Title: PC O-16:1_18:0

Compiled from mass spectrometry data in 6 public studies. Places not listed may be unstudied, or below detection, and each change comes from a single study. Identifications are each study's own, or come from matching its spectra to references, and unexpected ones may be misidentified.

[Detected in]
  skeletal muscle (Danio rerio)	1 study
  tongue (Homo sapiens)	1 study
  dorsolateral prefrontal cortex (Homo sapiens)	1 study
  mPDAC1 cells (Mus musculus)	1 study
  pancreatic cancer cells (Mus musculus)	1 study
  cultured cells (Mycoplasma mycoides)	1 study
  optic tectum (Xenopus laevis)	1 study

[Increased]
  KrasG12D; Trp53-null mouse pancreatic ductal adenocarcinoma cells (mPDAC1) cultured in RPMI-1640; lipid-depleted vs lipid-replete serum, in RPMI: 2× (n=3)